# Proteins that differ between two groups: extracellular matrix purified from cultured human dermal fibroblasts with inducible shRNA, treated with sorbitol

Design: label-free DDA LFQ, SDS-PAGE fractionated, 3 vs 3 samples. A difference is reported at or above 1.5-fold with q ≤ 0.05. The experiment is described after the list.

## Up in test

| symbol | accession | name | fold change | same direction in | q |
| --- | --- | --- | --- | --- | --- |
| ITGA1 | P56199 | Integrin alpha-1 | 5.9× | 3/3 | 0.002 |
| PTX3 | P26022 | Pentraxin-related protein PTX3 | 4.9× | 3/3 | 0.002 |
| AGRN | O00468 | Agrin | 4.3× | 3/3 | 0.002 |
| ITGA3 | P26006 | Integrin alpha-3 | 3.9× | 3/3 | 0.001 |
| BST2 | Q10589 | Bone marrow stromal antigen 2 | 3.8× | 3/3 | 0.0009 |
| COLEC12 | Q5KU26 | Collectin-12 | 3.8× | 3/3 | 0.002 |
| CDH2 | P19022 | Cadherin-2 | 3.7× | 3/3 | 0.01 |
| SLC7A5 | Q01650 | Large neutral amino acids transporter small subunit 1 | 3.7× | 3/3 | 0.004 |
| COL4A1 | P02462 | Collagen alpha-1(IV) chain | 3.5× | 3/3 | 0.003 |
| SLC12A6 | Q9UHW9 | Solute carrier family 12 member 6 | 3.4× | 3/3 | 0.009 |
| SRPRA | P08240 | Signal recognition particle receptor subunit alpha | 3.3× | 3/3 | 0.01 |
| GLS | O94925 | Glutaminase kidney isoform, mitochondrial | 3.2× | 3/3 | 0.02 |
| ICAM1 | P05362 | Intercellular adhesion molecule 1 | 3.1× | 3/3 | 0.002 |
| LAMA4 | Q16363 | Laminin subunit alpha-4 | 3× | 3/3 | 0.002 |
| MPDZ | O75970 | Multiple PDZ domain protein | 3× | 3/3 | 0.02 |
| CEMIP2 | Q9UHN6 | Cell surface hyaluronidase CEMIP2 | 3× | 3/3 | 0.002 |
| PRDX3 | P30048 | Thioredoxin-dependent peroxide reductase, mitochondrial | 3× | 3/3 | 0.02 |
| B2M | P61769 | Beta-2-microglobulin | 2.9× | 3/3 | 0.002 |
| NID1 | P14543 | Nidogen-1 | 2.9× | 3/3 | 0.002 |
| HLA-E | P13747 | HLA class I histocompatibility antigen, alpha chain E | 2.8× | 3/3 | 0.01 |
| ITGA4 | P13612 | Integrin alpha-4 | 2.8× | 3/3 | 0.01 |
| CLPX | O76031 | ATP-dependent clpX-like chaperone, mitochondrial | 2.7× | 3/3 | 0.02 |
| LAMC1 | P11047 | Laminin subunit gamma-1 | 2.7× | 3/3 | 0.002 |
| SLC3A2 | P08195 | Amino acid transporter heavy chain SLC3A2 | 2.7× | 3/3 | 0.002 |
| LNPEP | Q9UIQ6 | Leucyl-cystinyl aminopeptidase | 2.6× | 3/3 | 0.003 |
| GLUD1/GLUD2 | P00367 | Glutamate dehydrogenase 1, mitochondrial | 2.6× | 3/3 | 0.03 |
| SLC4A7 | Q9Y6M7 | Sodium bicarbonate cotransporter 3 | 2.6× | 3/3 | 0.02 |
| COL18A1 | P39060 | Collagen alpha-1(XVIII) chain | 2.5× | 3/3 | 0.003 |
| COL11A1 | P12107 | Collagen alpha-1(XI) chain | 2.5× | 3/3 | 0.01 |
| CD14 | P08571 | Monocyte differentiation antigen CD14 | 2.5× | 3/3 | 0.02 |
| ANO6 | Q4KMQ2 | Anoctamin-6 | 2.5× | 3/3 | 0.01 |
| CNTNAP1 | P78357 | Contactin-associated protein 1 | 2.4× | 3/3 | 0.008 |
| MCCC2 | Q9HCC0 | Methylcrotonoyl-CoA carboxylase beta chain, mitochondrial | 2.3× | 3/3 | 0.05 |
| HLA-A | P04439 | HLA class I histocompatibility antigen, A alpha chain | 2.3× | 3/3 | 0.002 |
| ALDH1L2 | Q3SY69 | Mitochondrial 10-formyltetrahydrofolate dehydrogenase | 2.3× | 3/3 | 0.02 |
| HLA-C | P10321 | HLA class I histocompatibility antigen, C alpha chain | 2.3× | 3/3 | 0.005 |
| CYB5A | P00167 | Cytochrome b5 | 2.2× | 3/3 | 0.01 |
| HMGCR | P04035 | 3-hydroxy-3-methylglutaryl-coenzyme A reductase | 2.2× | 3/3 | 0.02 |
| TNXB | P22105 | Tenascin-X | 2.2× | 3/3 | 0.01 |
| FGF2 | P09038 | Fibroblast growth factor 2 | 2.2× | 3/3 | 0.01 |
| DDX24 | Q9GZR7 | ATP-dependent RNA helicase DDX24 | 2.1× | 3/3 | 0.02 |
| TINAGL1 | Q9GZM7 | Tubulointerstitial nephritis antigen-like | 2.1× | 3/3 | 0.03 |
| COL4A2 | P08572 | Collagen alpha-2(IV) chain | 2.1× | 3/3 | 0.02 |
| LAMB1 | P07942 | Laminin subunit beta-1 | 2.1× | 3/3 | 0.008 |
| CAVIN2 | O95810 | Caveolae-associated protein 2 | 2.1× | 3/3 | 0.01 |
| COL5A2 | P05997 | Collagen alpha-2(V) chain | 2× | 3/3 | 0.01 |
| SLC16A1 | P53985 | Monocarboxylate transporter 1 | 2× | 3/3 | 0.01 |
| BGN | P21810 | Biglycan | 2× | 3/3 | 0.02 |
| LAMB2 | P55268 | Laminin subunit beta-2 | 2× | 3/3 | 0.02 |
| NCR3LG1 | Q68D85 | Natural cytotoxicity triggering receptor 3 ligand 1 | 2× | 3/3 | 0.01 |
| EPB41L2 | O43491 | Band 4.1-like protein 2 | 1.9× | 3/3 | 0.02 |
| MTHFD1L | Q6UB35 | Monofunctional C1-tetrahydrofolate synthase, mitochondrial | 1.9× | 3/3 | 0.03 |
| PTPRK | Q15262 | Receptor-type tyrosine-protein phosphatase kappa | 1.9× | 3/3 | 0.01 |
| PRAF2 | O60831 | PRA1 family protein 2 | 1.9× | 2/2 | 0.05 |
| PTPN1 | P18031 | Tyrosine-protein phosphatase non-receptor type 1 | 1.9× | 3/3 | 0.01 |
| TMEM245 | Q9H330 | Transmembrane protein 245 | 1.9× | 3/3 | 0.05 |
| IFIT2 | P09913 | Interferon-induced protein with tetratricopeptide repeats 2 | 1.9× | 3/3 | 0.03 |
| KGD4 | P82909 | Alpha-ketoglutarate dehydrogenase component 4 | 1.9× | 3/3 | 0.04 |
| HSPD1 | P10809 | 60 kDa heat shock protein, mitochondrial | 1.9× | 3/3 | 0.007 |
| CD47 | Q08722 | Leukocyte surface antigen CD47 | 1.9× | 3/3 | 0.04 |
| C1QBP | Q07021 | Complement component 1 Q subcomponent-binding protein, mitochondrial | 1.9× | 3/3 | 0.03 |
| PDHA1 | P08559 | Pyruvate dehydrogenase E1 component subunit alpha, somatic form, mitochondrial | 1.8× | 3/3 | 0.03 |
| EPB41 | P11171 | Protein 4.1 | 1.8× | 3/3 | 0.03 |
| EPHA2 | P29317 | Ephrin type-A receptor 2 | 1.8× | 3/3 | 0.04 |
| MTDH | Q86UE4 | Protein LYRIC | 1.8× | 3/3 | 0.04 |
| ITGB3 | P05106 | Integrin beta-3 | 1.8× | 3/3 | 0.04 |
| ITPR2 | Q14571 | Inositol 1,4,5-trisphosphate-gated calcium channel ITPR2 | 1.8× | 3/3 | 0.02 |
| BAK1 | Q16611 | Bcl-2 homologous antagonist/killer | 1.8× | 3/3 | 0.04 |
| ATP2B1 | P20020 | Plasma membrane calcium-transporting ATPase 1 | 1.8× | 3/3 | 0.02 |
| BSG | P35613 | Basigin | 1.8× | 3/3 | 0.02 |
| VASN | Q6EMK4 | Vasorin | 1.8× | 3/3 | 0.04 |
| SDHB | P21912 | Succinate dehydrogenase [ubiquinone] iron-sulfur subunit, mitochondrial | 1.8× | 3/3 | 0.03 |
| ITGA5 | P08648 | Integrin alpha-5 | 1.7× | 3/3 | 0.05 |
| HLA-B | P01889 | HLA class I histocompatibility antigen, B alpha chain | 1.7× | 3/3 | 0.04 |
| COL12A1 | Q99715 | Collagen alpha-1(XII) chain | 1.7× | 3/3 | 0.02 |
| NCSTN | Q92542 | Nicastrin | 1.7× | 3/3 | 0.04 |
| SLC12A2 | P55011 | Solute carrier family 12 member 2 | 1.7× | 3/3 | 0.03 |
| KTN1 | Q86UP2 | Kinectin | 1.7× | 3/3 | 0.02 |
| ERBIN | Q96RT1 | Erbin | 1.7× | 3/3 | 0.03 |
| DLG1 | Q12959 | Disks large homolog 1 | 1.7× | 3/3 | 0.05 |
| KRT18 | P05783 | Keratin, type I cytoskeletal 18 | 1.7× | 3/3 | 0.04 |
| ATP1A1 | P05023 | Sodium/potassium-transporting ATPase subunit alpha-1 | 1.7× | 3/3 | 0.01 |
| FAS | P25445 | Tumor necrosis factor receptor superfamily member 6 | 1.6× | 3/3 | 0.03 |
| ALDH18A1 | P54886 | Delta-1-pyrroline-5-carboxylate synthase | 1.6× | 3/3 | 0.03 |
| PTK7 | Q13308 | Inactive tyrosine-protein kinase 7 | 1.6× | 3/3 | 0.02 |
| ETFDH | Q16134 | Electron transfer flavoprotein-ubiquinone oxidoreductase, mitochondrial | 1.6× | 3/3 | 0.04 |
| LAMP1 | P11279 | Lysosome-associated membrane glycoprotein 1 | 1.6× | 3/3 | 0.04 |
| RRBP1 | Q9P2E9 | Ribosome-binding protein 1 | 1.6× | 3/3 | 0.02 |
| ITGA6 | P23229 | Integrin alpha-6 | 1.6× | 3/3 | 0.04 |
| VAPB | O95292 | Vesicle-associated membrane protein-associated protein B/C | 1.6× | 3/3 | 0.03 |
| PRRC2C | Q9Y520 | Protein PRRC2C | 1.6× | 3/3 | 0.05 |
| SLC16A3 | O15427 | Monocarboxylate transporter 4 | 1.5× | 3/3 | 0.05 |
| FNDC3B | Q53EP0 | Fibronectin type III domain-containing protein 3B | 1.5× | 3/3 | 0.04 |
| ABCC1 | P33527 | Multidrug resistance-associated protein 1 | 1.5× | 3/3 | 0.05 |

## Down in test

| gene | accession | protein name | fold change | same direction in | q |
| --- | --- | --- | --- | --- | --- |
| CEMIP | Q8WUJ3 | Cell migration-inducing and hyaluronan-binding protein | 4.6× | 3/3 | 0.001 |
| NCOA4 | Q13772 | Nuclear receptor coactivator 4 | 2.9× | 3/3 | 0.006 |
| CYBRD1 | Q53TN4 | Plasma membrane ascorbate-dependent reductase CYBRD1 | 2.7× | 3/3 | 0.01 |
| TMEM35A | Q53FP2 | Novel acetylcholine receptor chaperone | 2.6× | 2/2 | 0.03 |
| ARMC9 | Q7Z3E5 | LisH domain-containing protein ARMC9 | 2.4× | 2/2 | 0.04 |
| MECP2 | P51608 | Methyl-CpG-binding protein 2 | 2.3× | 2/2 | 0.04 |
| ANXA5 | P08758 | Annexin A5 | 2.3× | 3/3 | 0.005 |
| GK/GK3 | P32189 | Glycerol kinase | 2.3× | 3/3 | 0.01 |
| TAGLN2 | P37802 | Transgelin-2 | 2.2× | 2/2 | 0.02 |
| CLDN11 | O75508 | Claudin-11 | 2.2× | 3/3 | 0.005 |
| GJA1 | P17302 | Gap junction alpha-1 protein | 2.2× | 3/3 | 0.009 |
| PRKAR1A | P10644 | cAMP-dependent protein kinase type I-alpha regulatory subunit | 2.2× | 3/3 | 0.006 |
| CTSK | P43235 | Cathepsin K | 2.1× | 3/3 | 0.009 |
| CD109 | Q6YHK3 | CD109 antigen | 2.1× | 3/3 | 0.002 |
| MME | P08473 | Neprilysin | 2.1× | 3/3 | 0.005 |
| FTH1 | P02794 | Ferritin heavy chain | 2.1× | 3/3 | 0.01 |
| QSOX1 | O00391 | Sulfhydryl oxidase 1 | 2.1× | 2/2 | 0.05 |
| HNRNPM | P52272 | Heterogeneous nuclear ribonucleoprotein M | 2.1× | 3/3 | 0.005 |
| KHSRP | Q92945 | Far upstream element-binding protein 2 | 2.1× | 3/3 | 0.02 |
| PGAM1 | P18669 | Phosphoglycerate mutase 1 | 2.1× | 3/3 | 0.02 |
| CORO1C | Q9ULV4 | Coronin-1C | 2× | 3/3 | 0.04 |
| VPS35 | Q96QK1 | Vacuolar protein sorting-associated protein 35 | 2× | 3/3 | 0.01 |
| TXLNA | P40222 | Alpha-taxilin | 2× | 3/3 | 0.02 |
| SCIN | Q9Y6U3 | Scinderin | 2× | 3/3 | 0.03 |
| KEAP1 | Q14145 | Kelch-like ECH-associated protein 1 | 2× | 3/3 | 0.04 |
| TAX1BP1 | Q86VP1 | Tax1-binding protein 1 | 2× | 3/3 | 0.02 |
| EIF3E | P60228 | Eukaryotic translation initiation factor 3 subunit E | 1.9× | 3/3 | 0.02 |
| ADAMTSL1 | Q8N6G6 | ADAMTS-like protein 1 | 1.9× | 3/3 | 0.04 |
| ELOVL1 | Q9BW60 | Very long chain fatty acid elongase 1 | 1.9× | 3/3 | 0.04 |
| ANXA1 | P04083 | Annexin A1 | 1.9× | 3/3 | 0.01 |
| LRRC8A | Q8IWT6 | Volume-regulated anion channel subunit LRRC8A | 1.9× | 3/3 | 0.02 |
| FAM3C | Q92520 | Protein FAM3C | 1.9× | 3/3 | 0.03 |
| CALCOCO1 | Q9P1Z2 | Calcium-binding and coiled-coil domain-containing protein 1 | 1.9× | 3/3 | 0.01 |
| COPB1 | P53618 | Coatomer subunit beta | 1.9× | 3/3 | 0.02 |
| ARHGDIA | P52565 | Rho GDP-dissociation inhibitor 1 | 1.9× | 3/3 | 0.01 |
| OSBPL3 | Q9H4L5 | Oxysterol-binding protein-related protein 3 | 1.9× | 3/3 | 0.03 |
| HSD17B4 | P51659 | Peroxisomal multifunctional enzyme type 2 | 1.8× | 3/3 | 0.03 |
| LMNA | P02545 | Prelamin-A/C | 1.8× | 3/3 | 0.01 |
| ATP9A | O75110 | Probable phospholipid-transporting ATPase IIA | 1.7× | 3/3 | 0.02 |
| MYO1D | O94832 | Unconventional myosin-Id | 1.7× | 3/3 | 0.01 |
| RND3 | P61587 | Rho-related GTP-binding protein RhoE | 1.7× | 3/3 | 0.02 |
| CALCOCO2 | Q13137 | Calcium-binding and coiled-coil domain-containing protein 2 | 1.7× | 3/3 | 0.04 |
| COPB2 | P35606 | Coatomer subunit beta' | 1.7× | 3/3 | 0.05 |
| CUL4A | Q13619 | Cullin-4A | 1.7× | 2/2 | 0.05 |
| YWHAE | P62258 | 14-3-3 protein epsilon | 1.7× | 3/3 | 0.03 |
| MXRA5 | Q9NR99 | Matrix-remodeling-associated protein 5 | 1.7× | 3/3 | 0.03 |
| ENO1 | P06733 | Alpha-enolase | 1.7× | 3/3 | 0.02 |
| SIPA1L1 | O43166 | Signal-induced proliferation-associated 1-like protein 1 | 1.6× | 3/3 | 0.02 |
| ARHGAP1 | Q07960 | Rho GTPase-activating protein 1 | 1.6× | 3/3 | 0.05 |
| MT-ND5 | P03915 | NADH-ubiquinone oxidoreductase chain 5 | 1.6× | 3/3 | 0.04 |
| NBR1 | Q14596 | Next to BRCA1 gene 1 protein | 1.6× | 3/3 | 0.03 |
| RNH1 | P13489 | Ribonuclease inhibitor | 1.6× | 3/3 | 0.04 |
| SEPTIN9 | Q9UHD8 | Septin-9 | 1.6× | 3/3 | 0.05 |
| SQSTM1 | Q13501 | Sequestosome-1 | 1.5× | 3/3 | 0.04 |
| TCIRG1 | Q13488 | V-type proton ATPase 116 kDa subunit a 3 | 1.5× | 3/3 | 0.04 |
| PALLD | Q8WX93 | Palladin | 1.5× | 3/3 | 0.05 |
| SPTBN1 | Q01082 | Spectrin beta chain, non-erythrocytic 1 | 1.5× | 3/3 | 0.04 |
| COPA | P53621 | Coatomer subunit alpha | 1.5× | 3/3 | 0.05 |
| THBS1 | P07996 | Thrombospondin-1 | 1.5× | 3/3 | 0.03 |

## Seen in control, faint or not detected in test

| gene | protein id | name | replicates detected |
| --- | --- | --- | --- |
| PRSS35 | Q8N3Z0 | Inactive serine protease 35 | 3/3 |

The comparison: doxycycline-induced anti-PRSS35 shRNA vs anti-PRSS35 shRNA without doxycycline (DMSO). Human dermal fibroblasts carrying a doxycycline-inducible shRNA against PRSS35 were treated with sorbitol to induce PRSS35, then given doxycycline to switch on the shRNA or DMSO as vehicle. The matrix they deposited was purified and compared by label-free mass spectrometry. PRSS35 is a secreted member of the serine protease family that is annotated as catalytically inactive.

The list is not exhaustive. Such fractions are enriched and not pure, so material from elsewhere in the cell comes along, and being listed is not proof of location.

PRSS35 itself was not detected after doxycycline induction, consistent with effective knockdown. Basement membrane components, including collagen IV alpha-1, laminin alpha-4 and gamma-1, nidogen-1, agrin and collagen XVIII, rise together with several integrin alpha subunits (ITGA1, ITGA3, ITGA4, ITGA5). The purified matrix still carries cellular proteins, so some changes, such as those in mitochondrial enzymes, may reflect cell remnants rather than the matrix itself.